# Ano6 (Anoctamin) in Rattus norvegicus [A0A0G2K1M7]

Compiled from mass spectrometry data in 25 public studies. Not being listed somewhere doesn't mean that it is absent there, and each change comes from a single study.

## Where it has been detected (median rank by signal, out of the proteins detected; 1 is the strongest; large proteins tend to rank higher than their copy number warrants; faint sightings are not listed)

  biotube graft; rank 320 of 1600 (1 study)
  blood; rank 310 of 1400 (1 study)
  NR8383 cells; rank 780 of 6000 (1 study)
  cultured neuronal cells; rank 1100 of 6300 (1 study)
  bone marrow mesenchymal stromal cells; rank 2000 of 7300 (1 study)
  PC12 cells; rank 1400 of 3600 (1 study)
  glomerulus; rank 1900 of 6200 (1 study)
  R28 cells; rank 1700 of 4200 (1 study)
  neurointermediate lobe of pituitary; rank 2300 of 7400 (2 studies, 1300 to 3300)
  urine; rank 1300 of 1900 (1 study)
  lung; rank 2600 of 7600 (2 studies, 1800 to 3500)
  astrocytes; rank 2000 of 3700 (1 study)
  kidney tubules; rank 2500 of 5900 (1 study)
  right atrium; rank 2800 of 5700 (1 study)
  left atrium; rank 2800 of 5600 (1 study)
  heart; rank 3000 of 6500 (2 studies, 2100 to 4000)
  kidney; rank 3300 of 7600 (2 studies, 2800 to 3800)
  cardiomyocytes; rank 2900 of 5500 (1 study)
  thymus; rank 2500 of 3800 (1 study)
  left ventricle; rank 3200 of 5400 (1 study)
  spinal cord; rank 3600 of 6900 (2 studies, 3400 to 3800)
  right ventricle; rank 3200 of 5300 (1 study)
  trigeminal ganglion; rank 3300 of 4800 (1 study)
  INS-1E cells; rank 5800 of 10000 (1 study)

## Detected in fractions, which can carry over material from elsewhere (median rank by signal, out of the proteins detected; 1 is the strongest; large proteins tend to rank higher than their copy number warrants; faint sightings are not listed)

  L6 myoblasts, membranes; rank 240 of 6200 (1 study)

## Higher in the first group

  Tbx18 transduction vs GFP transduction — neonatal rat ventricular myocytes in culture — 1.9× (n=5)

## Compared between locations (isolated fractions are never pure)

  membrane fraction vs total lysate — Rattus norvegicus INS-1E cells — 1.7× higher (n=3)